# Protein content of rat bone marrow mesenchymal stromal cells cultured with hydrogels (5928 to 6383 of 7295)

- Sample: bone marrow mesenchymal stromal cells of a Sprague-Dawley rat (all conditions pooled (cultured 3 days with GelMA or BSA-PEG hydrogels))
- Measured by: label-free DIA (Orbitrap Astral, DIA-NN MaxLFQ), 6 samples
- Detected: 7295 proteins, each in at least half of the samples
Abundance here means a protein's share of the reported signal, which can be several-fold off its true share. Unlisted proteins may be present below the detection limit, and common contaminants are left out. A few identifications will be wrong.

| Gene | Description | Share (ppm) |
| --- | --- | --- |
| Fmn1 | Formin 1 | 6.5 |
| Gtf3c3 | General transcription factor IIIC subunit 3 | 6.5 |
| Ap4e1 | AP-4 complex subunit epsilon | 6.5 |
| Q6AXM9 | RNA ligase 1 | 6.5 |
| Taf5 | TATA-box binding protein associated factor 5 | 6.4 |
| Mroh1 | Maestro heat-like repeat family member 1 | 6.4 |
| Kdm2a | Lysine demethylase 2A | 6.4 |
| Cdkn1c | CDKI protein | 6.4 |
| Nat14 | Probable N-acetyltransferase 14 | 6.4 |
| P0CD96 | Overexpressed in colon carcinoma 1 protein homolog | 6.4 |
| Tnmd | Tenomodulin | 6.4 |
| Cebpd | CCAAT/enhancer-binding protein delta | 6.4 |
| Get1 | Guided entry of tail-anchored proteins factor 1 | 6.4 |
| Wdr4 | WD repeat domain 4 | 6.4 |
| Nfkbia | NF-kappa-B inhibitor alpha | 6.4 |
| Prkab2 | Protein kinase AMP-activated non-catalytic subunit beta 2 | 6.4 |
| Agpat2 | 1-acyl-sn-glycerol-3-phosphate acyltransferase | 6.4 |
| Cggbp1 | CGG triplet repeat binding protein 1 | 6.4 |
| Lmf1 | Lipase maturation factor | 6.4 |
| Tsen15 | tRNA splicing endonuclease subunit 15 | 6.4 |
| Dab2ip | DAB2 interacting protein | 6.4 |
| Nmd3 | 60S ribosomal export protein NMD3 | 6.4 |
| Pusl1 | tRNA pseudouridine synthase | 6.4 |
| Otud4 | ubiquitinyl hydrolase 1 | 6.4 |
| Dym | Dymeclin | 6.4 |
| Retreg1 | Reticulophagy regulator 1 | 6.4 |
| Icam5 | Intercellular adhesion molecule 5 | 6.4 |
| Armc6 | Armadillo repeat containing 6 | 6.3 |
| Dnajb14 | DnaJ homolog subfamily B member 14 | 6.3 |
| Wwp1 | HECT-type E3 ubiquitin transferase | 6.3 |
| Snx21 | Sorting nexin family member 21 | 6.3 |
| Ift140 | Intraflagellar transport 140 | 6.3 |
| Cyth3 | Cytohesin-3 | 6.3 |
| Cdc42ep2 | Cdc42 effector protein 2 | 6.3 |
| Armcx1 | Armadillo repeat-containing X-linked protein 1 | 6.3 |
| Mettl26 | Methyltransferase-like 26 | 6.3 |
| Dhps | Deoxyhypusine synthase | 6.3 |
| Dock5 | Dedicator of cytokinesis 5 | 6.3 |
| Mrps12 | Small ribosomal subunit protein uS12m | 6.3 |
| Dock8 | Dedicator of cytokinesis 8 | 6.3 |
| Plekha3 | Pleckstrin homology domain containing A3 | 6.3 |
| Vamp4 | Vesicle-associated membrane protein 4 | 6.3 |
| Pik3ca | Phosphatidylinositol 4,5-bisphosphate 3-kinase catalytic subunit alpha isoform | 6.3 |
| Mars2 | Methionine--tRNA ligase, mitochondrial | 6.3 |
| Amz2 | Archaemetzincin-2 | 6.3 |
| Fam89b | Leucine repeat adapter protein 25 | 6.3 |
| Nes | Nestin | 6.3 |
| Rabgap1l | RAB GTPase activating protein 1-like | 6.3 |
| Tnfrsf11b | Tumor necrosis factor receptor superfamily member 11B | 6.3 |
| Saal1 | Serum amyloid A-like 1 | 6.3 |
| Rngtt | mRNA-capping enzyme | 6.3 |
| Pomgnt2 | Protein O-linked-mannose beta-1,4-N-acetylglucosaminyltransferase 2 | 6.2 |
| Ank1 | Ankyrin 1 | 6.2 |
| S100b | Protein S100-B | 6.2 |
| Rbpms2 | RNA binding protein, mRNA processing factor 2 | 6.2 |
| Pomk | Protein O-mannose kinase | 6.2 |
| Nme7 | Nucleoside diphosphate kinase homolog 7 | 6.2 |
| Fam185a | Family with sequence similarity 185, member A | 6.2 |
| Ovca2 | Esterase OVCA2 | 6.2 |
| Rin3 | Ras and Rab interactor 3 | 6.2 |
| Eif4enif1 | Eukaryotic translation initiation factor 4E nuclear import factor 1 | 6.2 |
| Fgfr1 | Fibroblast growth factor receptor | 6.2 |
| Ddx51 | ATP-dependent RNA helicase | 6.2 |
| Wipf2 | WAS/WASL interacting protein family, member 2 | 6.2 |
| Ptpn21 | Tyrosine-protein phosphatase non-receptor type | 6.2 |
| Rmnd5a | RING-type E3 ubiquitin transferase | 6.2 |
| Map3k6 | mitogen-activated protein kinase kinase kinase | 6.2 |
| Nadk2 | NAD kinase 2, mitochondrial | 6.2 |
| Stambpl1 | STAM binding protein-like 1 | 6.2 |
| Myorg | Myogenesis regulating glycosidase | 6.2 |
| Mfsd3 | Major facilitator superfamily domain-containing protein 3 | 6.2 |
| Nom1 | Nucleolar protein with MIF4G domain 1 | 6.2 |
| Dnajb9 | DnaJ homolog subfamily B member 9 | 6.2 |
| Eya3 | Eyes absent homolog | 6.2 |
| Prkar1b | cAMP-dependent protein kinase type I-beta regulatory subunit | 6.2 |
| Cers1 | Ceramide synthase 1 | 6.2 |
| Pxmp4 | Peroxisomal membrane protein 4 | 6.2 |
| Ube2j2 | E2 ubiquitin-conjugating enzyme | 6.2 |
| Stk38 | Serine/threonine kinase 38 | 6.2 |
| Krit1 | KRIT1, ankyrin repeat containing | 6.2 |
| Aktip | AKT-interacting protein | 6.2 |
| Xrcc4 | X-ray repair cross complementing 4 | 6.2 |
| Agap3 | ArfGAP with GTPase domain, ankyrin repeat and PH domain 3 | 6.2 |
| Wdfy2 | WD repeat and FYVE domain containing 2 | 6.2 |
| Gtf3c1 | General transcription factor IIIC subunit 1 | 6.2 |
| Parg | Poly(ADP-ribose) glycohydrolase | 6.2 |
| C1qtnf2 | Adiponectin h | 6.2 |
| Adam15 | Disintegrin and metalloproteinase domain-containing protein 15 | 6.1 |
| Cx3cl1 | Fractalkine | 6.1 |
| Rrm1 | Ribonucleoside-diphosphate reductase | 6.1 |
| Maged2 | MAGE family member D2 | 6.1 |
| Mkln1 | Muskelin | 6.1 |
| Ints7 | Integrator complex subunit 7 | 6.1 |
| Foxo3 | Forkhead box O3 | 6.1 |
| Hikeshi | Protein Hikeshi | 6.1 |
| St3gal1 | CMP-N-acetylneuraminate-beta-galactosamide-alpha-2,3-sialyltransferase 1 | 6.1 |
| Fbxo11 | F-box only protein 11 | 6.1 |
| Lyst | Lysosomal trafficking regulator | 6.1 |
| Atat1 | Alpha-tubulin N-acetyltransferase 1 | 6.1 |
| Abcc4 | ATP binding cassette subfamily C member 4 | 6.1 |
| Daglb | Diacylglycerol lipase-beta | 6.1 |
| Ift74 | Intraflagellar transport 74 | 6.1 |
| Lrp10 | LDL receptor related protein 10 | 6.1 |
| Cxxc1 | CXXC-type zinc finger protein 1 | 6.1 |
| Zfx | Zinc finger protein X-linked | 6.1 |
| Etl4 | Enhancer trap locus 4 | 6.1 |
| Arhgap22 | Rho GTPase activating protein 22 | 6.1 |
| Capn7 | Calpain 7 | 6.1 |
| Aldh3a1 | Aldehyde dehydrogenase | 6.1 |
| Wdr41 | WD repeat domain 41 | 6.1 |
| Dph6 | Diphthine--ammonia ligase | 6.1 |
| Clstn1 | Calsyntenin 1 | 6.1 |
| Raf1 | RAF proto-oncogene serine/threonine-protein kinase | 6.1 |
| Lsm14b | LSM family member 14B | 6.1 |
| Vps72 | Vacuolar protein sorting-associated protein 72 homolog | 6 |
| Alg6 | Dolichyl pyrophosphate Man9GlcNAc2 alpha-1,3-glucosyltransferase | 6 |
| Slco2a1 | Solute carrier organic anion transporter family member | 6 |
| Stard3 | StAR-related lipid transfer protein 3 | 6 |
| Cdk18 | Cyclin-dependent kinase 18 | 6 |
| Anapc10 | Anaphase-promoting complex subunit 10 | 6 |
| Polr1f | DNA-directed RNA polymerase subunit | 6 |
| Gemin2 | Gem-associated protein 2 | 6 |
| Olfml2b | Olfactomedin-like 2B | 6 |
| Sdhaf2 | Succinate dehydrogenase assembly factor 2, mitochondrial | 6 |
| Smarcd3 | SWI/SNF related, matrix associated, actin dependent regulator of chromatin, subfamily d, member 3 | 6 |
| Zfyve9 | Zinc finger FYVE domain-containing protein | 6 |
| Ssh1 | protein-serine/threonine phosphatase | 6 |
| Slfn5 | Schlafen family member 5 | 6 |
| Slc38a1 | Sodium-coupled neutral amino acid symporter 1 | 6 |
| Med21 | Mediator of RNA polymerase II transcription subunit 21 | 6 |
| Dock11 | Dedicator of cytokinesis 11 | 6 |
| Khdc4 | KH homology domain-containing protein 4 | 6 |
| Nf1 | Neurofibromin 1 | 6 |
| Ikbkb | IkappaB kinase | 6 |
| Cwc25 | CWC25 spliceosome-associated protein homolog | 6 |
| Aagab | Alpha- and gamma-adaptin-binding protein p34 | 6 |
| Diaph2 | Diaphanous-related formin 2 | 6 |
| Tmem129 | Tmem129 protein | 6 |
| Fbxw17 | F-box and WD-40 domain protein 17 | 6 |
| Ndc1 | Nucleoporin NDC1 | 6 |
| Ppp6r2 | Protein phosphatase 6, regulatory subunit 2 | 6 |
| Kctd9 | Potassium channel tetramerization domain containing 9 | 5.9 |
| Tssc4 | U5 small nuclear ribonucleoprotein TSSC4 | 5.9 |
| Gng3 | Guanine nucleotide-binding protein subunit gamma | 5.9 |
| Taf5l1 | TATA-box binding protein associated factor 5 like | 5.9 |
| Nipa1 | NIPA magnesium transporter 1 | 5.9 |
| Pnkp | Polynucleotide kinase 3'-phosphatase | 5.9 |
| Pik3ip1 | Phosphoinositide-3-kinase-interacting protein 1 | 5.9 |
| Tdrd7 | Tudor domain-containing protein 7 | 5.9 |
| Rnf31 | RBR-type E3 ubiquitin transferase | 5.9 |
| Dmac2 | Distal membrane-arm assembly complex protein 2 | 5.9 |
| Gcfc2 | GC-rich sequence DNA-binding factor 2 | 5.9 |
| Rfc4 | Replication factor C subunit 4 | 5.9 |
| Casp8 | Caspase-8 | 5.9 |
| Rell1 | RELT-like 1 | 5.9 |
| Wdr81 | WD repeat-containing protein 81 | 5.9 |
| Rai1 | Retinoic acid induced 1 | 5.9 |
| Gna12 | Guanine nucleotide-binding protein subunit alpha-12 | 5.9 |
| Mark4 | non-specific serine/threonine protein kinase | 5.9 |
| Ccnh | Cyclin-H | 5.9 |
| Ftsj1 | Putative tRNA (cytidine(32)/guanosine(34)-2'-O)-methyltransferase | 5.9 |
| Cnot6l | poly(A)-specific ribonuclease | 5.9 |
| P33monox | Putative monooxygenase p33MONOX | 5.9 |
| Cbll1 | E3 ubiquitin-protein ligase Hakai | 5.9 |
| Magi1 | Membrane associated guanylate kinase, WW and PDZ domain containing 1 | 5.9 |
| Cars2 | cysteine--tRNA ligase | 5.9 |
| Cactin | Splicing factor Cactin | 5.9 |
| Grk6 | G protein-coupled receptor kinase | 5.9 |
| Adcy6 | Adenylate cyclase type 6 | 5.9 |
| Mon1b | Vacuolar fusion protein MON1 homolog | 5.8 |
| Itm2a | Integral membrane protein 2 | 5.8 |
| Mrps24 | Mitochondrial ribosomal protein S24 | 5.8 |
| Mest | Mesoderm-specific transcript homolog protein | 5.8 |
| Ipo13 | Importin-13 | 5.8 |
| Wdr24 | GATOR2 complex protein WDR24 | 5.8 |
| Pigx | GPI alpha-1,4-mannosyltransferase I, stabilizing subunit | 5.8 |
| Dlg5 | Discs large MAGUK scaffold protein 5 | 5.8 |
| Kif13a | Kinesin family member 13A | 5.8 |
| Ift22 | Intraflagellar transport protein 22 homolog | 5.8 |
| Mef2d | Myocyte-specific enhancer factor 2D | 5.8 |
| Vangl1 | Vang-like protein | 5.8 |
| Nadk | NAD(+) kinase | 5.8 |
| Stard13 | StAR-related lipid transfer domain containing 13 | 5.8 |
| Ssh3 | Protein phosphatase Slingshot homolog 3 | 5.8 |
| Stk17b | Serine/threonine-protein kinase 17B | 5.8 |
| Psmc6 | Proteasome 26S subunit, ATPase 6 | 5.8 |
| Kank4 | KN motif and ankyrin repeat domains 4 | 5.8 |
| Cnksr2 | Connector enhancer of kinase suppressor of ras 2 | 5.8 |
| Sppl2b | Signal peptide peptidase-like 2B | 5.7 |
| Rfx2 | DNA-binding protein RFX2 | 5.7 |
| Yeats4 | YEATS domain containing 4 | 5.7 |
| Rnf181 | E3 ubiquitin-protein ligase RNF181 | 5.7 |
| Atg13 | Autophagy related 13 | 5.7 |
| Rxra | Retinoic acid receptor RXR-alpha | 5.7 |
| Asap3 | ArfGAP with SH3 domain, ankyrin repeat and PH domain 3 | 5.7 |
| Gli3 | GLI family zinc finger 3 | 5.7 |
| Scel | Sciellin | 5.7 |
| Rfc5 | Replication factor C subunit 5 | 5.7 |
| Sp2 | Sp2 protein | 5.7 |
| Il1rl1 | Interleukin-1 receptor-like 1 | 5.7 |
| Med22 | Mediator of RNA polymerase II transcription subunit 22 | 5.7 |
| Psme3ip1 | Proteasome activator subunit 3 interacting protein 1 | 5.7 |
| Casc3 | Protein CASC3 | 5.7 |
| Gxylt1 | Glucoside xylosyltransferase 1 | 5.7 |
| Arl6ip4 | ADP-ribosylation factor-like protein 6-interacting protein 4 | 5.7 |
| Psme4 | Proteasome activator subunit 4 | 5.7 |
| Loxl4 | Lysyl oxidase-like 4 | 5.7 |
| Polr1b | DNA-directed RNA polymerase subunit beta | 5.7 |
| Flad1 | FAD synthase | 5.6 |
| Qtrt2 | Queuine tRNA-ribosyltransferase accessory subunit 2 | 5.6 |
| Usp30 | Ubiquitin carboxyl-terminal hydrolase 30 | 5.6 |
| Med7 | Mediator of RNA polymerase II transcription subunit 7 | 5.6 |
| Ephb1 | Ephrin type-B receptor 1 | 5.6 |
| Slc7a6os | Probable RNA polymerase II nuclear localization protein SLC7A6OS | 5.6 |
| Zmym2 | Zinc finger MYM-type containing 2 | 5.6 |
| Fam241a | Family with sequence similarity 241 member A | 5.6 |
| Stard5 | StAR-related lipid transfer domain containing 5 | 5.6 |
| Atrnl1 | Attractin like 1 | 5.6 |
| Cystm1 | Cysteine-rich and transmembrane domain-containing protein 1 | 5.6 |
| Ripk3 | Receptor-interacting serine/threonine-protein kinase 3 | 5.6 |
| Prkce | Protein kinase C epsilon type | 5.6 |
| Gpat4 | 1-acylglycerol-3-phosphate O-acyltransferase 6 (Lysophosphatidic acid acyltransferase, zeta) | 5.6 |
| Rdh10 | Retinol dehydrogenase 10 | 5.6 |
| Evi5 | Ecotropic viral integration site 5 | 5.6 |
| Ptprk | Protein tyrosine phosphatase, receptor type, K | 5.6 |
| Pgm2l1 | Phosphoglucomutase 2-like 1 | 5.6 |
| Sestd1 | SEC14 and spectrin domain containing 1 | 5.6 |
| Tasor | Transcription activation suppressor | 5.6 |
| C2h1orf52 | Similar to human chromosome 1 open reading frame 52 | 5.6 |
| Thnsl2 | Threonine synthase-like 2 | 5.6 |
| Arrdc1 | Arrestin domain-containing protein 1 | 5.6 |
| Jag1 | Protein jagged-1 | 5.6 |
| Trrap | Transformation/transcription domain-associated protein | 5.6 |
| Hykk | Hydroxylysine kinase | 5.6 |
| Slc26a2 | Sulfate transporter | 5.6 |
| Stk16 | Serine/threonine-protein kinase 16 | 5.6 |
| Frs2 | Fibroblast growth factor receptor substrate 2 | 5.6 |
| Col15a1 | Collagen type XV alpha 1 chain | 5.5 |
| Ttc7b | Tetratricopeptide repeat domain 7B | 5.5 |
| Ccdc186 | Coiled-coil domain containing 186 | 5.5 |
| Grem1 | Gremlin-1 | 5.5 |
| Lpcat4 | Lysophosphatidylcholine acyltransferase 4 | 5.5 |
| Ccdc43 | Coiled-coil domain-containing protein 43 | 5.5 |
| Gpr161 | G protein-coupled receptor 161 | 5.5 |
| Ccnyl1 | Cyclin Y-like 1 | 5.5 |
| Noc4l | Nucleolar complex protein 4 homolog | 5.5 |
| Fggy | FGGY carbohydrate kinase domain containing | 5.5 |
| Keap1 | Kelch-like ECH-associated protein 1 | 5.5 |
| Ext1 | Exostosin glycosyltransferase 1 | 5.5 |
| Pygo2 | Pygopus family PHD finger 2 | 5.5 |
| Mettl3 | mRNA m(6)A methyltransferase | 5.5 |
| Usp34 | ubiquitinyl hydrolase 1 | 5.5 |
| Rassf4 | Ras association domain-containing protein 4 | 5.5 |
| Mapk7 | Mitogen-activated protein kinase | 5.5 |
| Phkb | Phosphorylase b kinase regulatory subunit | 5.5 |
| Trim41 | Tripartite motif-containing 41 | 5.5 |
| Kdm5c | [histone H3]-trimethyl-L-lysine(4) demethylase | 5.5 |
| Dmwd | DM1 locus, WD repeat containing | 5.5 |
| Pank4 | 4'-phosphopantetheine phosphatase | 5.5 |
| Nbea | Neurobeachin | 5.5 |
| Tcf20 | Transcription factor 20 | 5.5 |
| Zfr2 | Zinc finger RNA binding protein 2 | 5.5 |
| C13h1orf21 | Similar to RIKEN cDNA 1700025G04 gene | 5.5 |
| Ralgapa1 | Ral GTPase activating protein catalytic subunit alpha 1 | 5.5 |
| Mtm1 | Myotubularin | 5.5 |
| Tstd3 | Thiosulfate sulfurtransferase like domain containing 3 | 5.5 |
| C19h1orf131 | Similar to human chromosome 1 open reading frame 131 | 5.5 |
| Apc | APC regulator of WNT signaling pathway | 5.5 |
| Otud7a | ubiquitinyl hydrolase 1 | 5.5 |
| Pcgf2 | Pcgf2 protein | 5.5 |
| Itga4 | Integrin subunit alpha 4 | 5.5 |
| Q5RJT0 | Ashwin | 5.5 |
| Wwox | WW domain-containing oxidoreductase | 5.5 |
| Ints8 | Integrator complex subunit 8 | 5.5 |
| Rtf2 | Replication termination factor 2 | 5.5 |
| Acy3 | N-acyl-aromatic-L-amino acid amidohydrolase (carboxylate-forming) | 5.4 |
| Bag4 | BAG cochaperone 4 | 5.4 |
| Unk | Unk zinc finger | 5.4 |
| Tmco3 | Transmembrane and coiled-coil domains 3 | 5.4 |
| Pggt1b | Geranylgeranyl transferase type-1 subunit beta | 5.4 |
| Slc4a7 | Anion exchange protein | 5.4 |
| Ttl | Tubulin--tyrosine ligase | 5.4 |
| Kif4a | Kinesin family member 4A | 5.4 |
| Spacdr | TSC22 domain family, member 4 | 5.4 |
| Pik3r1 | Phosphatidylinositol 3-kinase regulatory subunit alpha | 5.4 |
| Ctnnd2 | Catenin delta 2 | 5.4 |
| Dock6 | Dedicator of cytokinesis 6 | 5.4 |
| Abhd4 | Abhydrolase domain containing 4, N-acyl phospholipase B | 5.4 |
| Zzef1 | Zinc finger ZZ-type and EF-hand domain containing 1 | 5.4 |
| H2ac18 | Histone H2A type 2-A | 5.4 |
| Alg12 | Mannosyltransferase | 5.4 |
| Fam171a2 | Family with sequence similarity 171, member A2 | 5.4 |
| Trex1 | exodeoxyribonuclease III | 5.4 |
| Adprm | Manganese-dependent ADP-ribose/CDP-alcohol diphosphatase | 5.4 |
| Taf10 | Transcription initiation factor TFIID subunit 10 | 5.4 |
| Pold1 | DNA polymerase | 5.4 |
| Prkd2 | Serine/threonine-protein kinase D2 | 5.4 |
| Efcab6 | EF-hand calcium binding domain 6 | 5.4 |
| Rbl2 | RB transcriptional corepressor like 2 | 5.3 |
| Arhgap42 | Rho GTPase activating protein 42 | 5.3 |
| Lysmd2 | LysM and putative peptidoglycan-binding domain-containing protein 2 | 5.3 |
| Cryz | Quinone oxidoreductase | 5.3 |
| Gon7 | GON7 subunit of KEOPS complex | 5.3 |
| Vhl | von Hippel-Lindau disease tumor suppressor | 5.3 |
| Rbm34 | RNA-binding protein 34 | 5.3 |
| Slc8a1 | Sodium/calcium exchanger 1 | 5.3 |
| Msto1 | Protein misato homolog 1 | 5.3 |
| Igf2 | Insulin-like growth factor 2 | 5.3 |
| Tmem201 | Transmembrane protein 201 | 5.3 |
| Prpf18 | Pre-mRNA-splicing factor 18 | 5.3 |
| Uri1 | URI1, prefoldin-like chaperone | 5.3 |
| Ncoa3 | Nuclear receptor coactivator | 5.3 |
| Atg101 | Autophagy-related protein 101 | 5.3 |
| Mettl2 | tRNA N(3)-methylcytidine methyltransferase | 5.3 |
| Vps8 | VPS8 subunit of CORVET complex | 5.3 |
| Zbtb47 | Zinc finger and BTB domain containing 47 | 5.3 |
| Ssbp2 | Single-stranded DNA binding protein 2 | 5.3 |
| Smyd5 | Histone-lysine N-trimethyltransferase SMYD5 | 5.3 |
| Tubgcp3 | Tubulin, gamma complex associated protein 3 | 5.3 |
| Sema4c | Semaphorin 4C | 5.3 |
| Clp1 | Polyribonucleotide 5'-hydroxyl-kinase Clp1 | 5.3 |
| Tent4b | Terminal nucleotidyltransferase 4B | 5.2 |
| Tep1 | Telomerase protein component 1 | 5.2 |
| Iqsec2 | IQ motif and Sec7 domain ArfGEF 2 | 5.2 |
| Atp11b | Phospholipid-transporting ATPase | 5.2 |
| Armcx3 | Armadillo repeat containing, X-linked 3 | 5.2 |
| Tcf12 | Transcription factor 12 | 5.2 |
| Ift27 | Intraflagellar transport 27 | 5.2 |
| Mki67 | Marker of proliferation Ki-67 | 5.2 |
| Stxbp6 | Syntaxin binding protein 6 | 5.2 |
| Acyp2 | Acylphosphatase-2 | 5.2 |
| Zfp384 | Zinc finger protein 384 | 5.2 |
| Ntpcr | Nucleoside-triphosphatase, cancer-related | 5.2 |
| Znf384 | Zinc finger protein 384 | 5.2 |
| L3hypdh | trans-L-3-hydroxyproline dehydratase | 5.2 |
| Trim26 | Tripartite motif-containing protein 26 | 5.2 |
| Adamtsl2 | ADAMTS-like 2 | 5.2 |
| Sytl2 | Synaptotagmin-like 2 | 5.2 |
| Pals2 | Protein associated with LIN7 2, MAGUK p55 family member | 5.2 |
| Mphosph8 | M-phase phosphoprotein 8 | 5.2 |
| Snx24 | Sorting nexin-24 | 5.2 |
| Fermt3 | FERM domain containing kindlin 3 | 5.2 |
| Clasrp | CLK4-associating serine/arginine rich protein | 5.2 |
| Ankrd13d | Ankyrin repeat domain 13D | 5.2 |
| Surf2 | Surfeit 2 | 5.2 |
| Nop53 | Ribosome biogenesis protein NOP53 | 5.2 |
| Focad | Focadhesin | 5.2 |
| Itgb1bp1 | Integrin subunit beta 1 binding protein 1 | 5.2 |
| Smarcad1 | SWI/SNF-related matrix-associated actin-dependent regulator of chromatin subfamily A containing DEAD/H box 1 | 5.2 |
| Rnf123 | E3 ubiquitin-protein ligase RNF123 | 5.2 |
| Cemip2 | Cell migration inducing hyaluronidase 2 | 5.2 |
| Gpat3 | Glycerol-3-phosphate acyltransferase 3 | 5.2 |
| Mettl27 | Methyltransferase like 27 | 5.2 |
| Ppp1r13b | Protein phosphatase 1, regulatory subunit 13B | 5.2 |
| Ttc13 | Tetratricopeptide repeat domain 13 | 5.2 |
| Pcf11 | PCF11 cleavage and polyadenylation factor subunit | 5.2 |
| Ttf2 | Transcription termination factor 2 | 5.1 |
| Fgf2 | Fibroblast growth factor 2 | 5.1 |
| Dipk1a | Divergent protein kinase domain 1A | 5.1 |
| Ppip5k2 | Inositol hexakisphosphate and diphosphoinositol-pentakisphosphate kinase | 5.1 |
| Tdg | Thymine-DNA glycosylase | 5.1 |
| Med23 | Mediator of RNA polymerase II transcription subunit 23 | 5.1 |
| Cab39l | Calcium binding protein 39-like | 5.1 |
| Apbb1ip | Amyloid beta A4 precursor protein-binding family B member 1-interacting protein | 5.1 |
| Coq8a | Atypical kinase COQ8A, mitochondrial | 5.1 |
| Ndrg4 | NDRG family member 4 | 5.1 |
| Fntb | Protein farnesyltransferase subunit beta | 5.1 |
| AABR07025743.1 | Protein arginine methyltransferase NDUFAF7 | 5.1 |
| Zfp106 | Zinc finger protein 106 | 5.1 |
| Hspa12a | Heat shock protein family A (Hsp70) member 12A | 5.1 |
| Znf148 | Zinc finger protein 148 | 5.1 |
| Ganc | Glucosidase, alpha | 5.1 |
| Avl9 | AVL9 cell migration associated | 5.1 |
| Ppil2 | RING-type E3 ubiquitin transferase | 5.1 |
| Brd1 | Bromodomain containing 1 | 5.1 |
| Vps13d | Vacuolar protein sorting 13 homolog D | 5.1 |
| Timp3 | Metalloproteinase inhibitor 3 | 5.1 |
| Abl1 | Tyrosine-protein kinase | 5 |
| Cemip | Cell migration inducing hyaluronidase 1 | 5 |
| Amotl1 | Angiomotin-like 1 | 5 |
| Hpse | Heparanase | 5 |
| Lgals9 | Galectin-9 | 5 |
| Fcsk | Fucose kinase | 5 |
| Mzt1 | Mitotic spindle organizing protein 1 | 5 |
| Atn1 | Atrophin 1 | 5 |
| Trmt10a | tRNA methyltransferase 10 homolog A | 5 |
| Pafah2 | Platelet-activating factor acetylhydrolase 2, cytoplasmic | 5 |
| Clcn6 | Chloride channel protein | 5 |
| Urb2 | URB2 ribosome biogenesis homolog | 5 |
| Btaf1 | B-TFIID TATA-box binding protein associated factor 1 | 5 |
| Cep250 | Centrosomal protein 250 | 5 |
| Casp7 | Caspase 7 | 5 |
| Lmbrd2 | LMBR1 domain containing 2 | 5 |
| Irag1 | Inositol 1,4,5-triphosphate receptor associated 1 | 5 |
| Rab43 | Ras-related protein Rab-43 | 5 |
| Steep1 | STING ER exit protein | 5 |
| Arih2 | RBR-type E3 ubiquitin transferase | 5 |
| Phaf1 | Phagosome assembly factor 1 | 5 |
| Prag1 | Inactive tyrosine-protein kinase PRAG1 | 5 |
| Arl2bp | ADP-ribosylation factor-like protein 2-binding protein | 5 |
| Ghdc | GH3 domain containing | 5 |
| Prr12 | Proline rich 12 | 5 |
| Kdm4c | Lysine demethylase 4C | 5 |
| Pbx3 | PBX homeobox 3 | 4.9 |
| Anapc7 | Anaphase promoting complex subunit 7 | 4.9 |
| Grk2 | Beta-adrenergic receptor kinase 1 | 4.9 |
| Slc10a7 | Sodium/bile acid cotransporter 7 | 4.9 |
| Zfand2b | AN1-type zinc finger protein 2B | 4.9 |
| Pex13 | Peroxisomal membrane protein PEX13 | 4.9 |
| Actr6 | Actin related protein 6 | 4.9 |
| Glyctk | Glycerate kinase | 4.9 |
| Hpdl | 4-hydroxyphenylpyruvate dioxygenase-like protein | 4.9 |
| Dyrk1b | dual-specificity kinase | 4.9 |
| Mark3 | non-specific serine/threonine protein kinase | 4.9 |
| Duox2 | Dual oxidase 2 | 4.9 |
| Slc67a1 | Solute carrier family 22 member 18 | 4.9 |
| Rsrc2 | Arginine/serine-rich coiled-coil protein 2 | 4.9 |
| Smc2 | Structural maintenance of chromosomes protein | 4.9 |
| Armh3 | Armadillo-like helical domain containing 3 | 4.9 |
| Med12 | Mediator complex subunit 12 | 4.9 |
| Ccnt1 | Cyclin-T1 | 4.9 |
| Pbx1 | PBX homeobox 1 | 4.9 |
| Rabepk | Rab9 effector protein with kelch motifs | 4.9 |
| Ccnd1 | G1/S-specific cyclin-D1 | 4.9 |
| Mocs3 | Adenylyltransferase and sulfurtransferase MOCS3 | 4.9 |
| Tnfrsf1a | Tumor necrosis factor receptor superfamily member 1A | 4.9 |
| Kmt2b | [histone H3]-lysine(4) N-methyltransferase | 4.9 |
| Adgrl1 | Adhesion G protein-coupled receptor L1 | 4.9 |
| Mpp2 | MAGUK p55 subfamily member 2 | 4.9 |
| Msh2 | DNA mismatch repair protein | 4.9 |
| C3h9orf78 | Similar to human chromosome 9 open reading frame 78 | 4.8 |
| Ptar1 | Protein prenyltransferase alpha subunit repeat containing 1 | 4.8 |
| Cuedc1 | CUE domain containing 1 | 4.8 |
| Magi3 | Membrane-associated guanylate kinase, WW and PDZ domain-containing protein 3 | 4.8 |
| Scara3 | Scavenger receptor class A, member 3 | 4.8 |
| Med14 | Mediator of RNA polymerase II transcription subunit 14 | 4.8 |
| Isoc1 | Isochorismatase domain-containing protein 1 | 4.8 |
| Cdk2 | Cyclin-dependent kinase 2 | 4.8 |
| Ppm1k | Protein phosphatase Mn(2+)-dependent 1K | 4.8 |
| Rc3h1 | RING-type E3 ubiquitin transferase | 4.8 |
| Parl | Presenilin-associated rhomboid-like protein, mitochondrial | 4.8 |
| Eif2ak3 | Eukaryotic translation initiation factor 2-alpha kinase 3 | 4.8 |
| Blzf1 | Golgin-45 | 4.8 |
| Adgra3 | Adhesion G protein-coupled receptor A3 | 4.8 |
| Trpm4 | Transient receptor potential cation channel subfamily M member 4 | 4.8 |
| Pold3 | DNA polymerase delta subunit 3 | 4.8 |
| Tmtc4 | dolichyl-phosphate-mannose--protein mannosyltransferase | 4.8 |
| Ctdspl2 | CTD small phosphatase-like protein 2 | 4.8 |
| Pde3a | cGMP-inhibited 3',5'-cyclic phosphodiesterase 3A | 4.8 |
| Ibtk | Inhibitor of Bruton tyrosine kinase | 4.8 |
| Daxx | Death domain-associated protein 6 | 4.8 |
| Siae | Sialic acid acetylesterase | 4.8 |
| Cdk2ap1 | Cyclin-dependent kinase 2-associated protein | 4.8 |
| Dgkq | Diacylglycerol kinase theta | 4.8 |
| Slc25a36 | Solute carrier family 25 member 36 | 4.8 |
| Casp6 | Caspase-6 | 4.8 |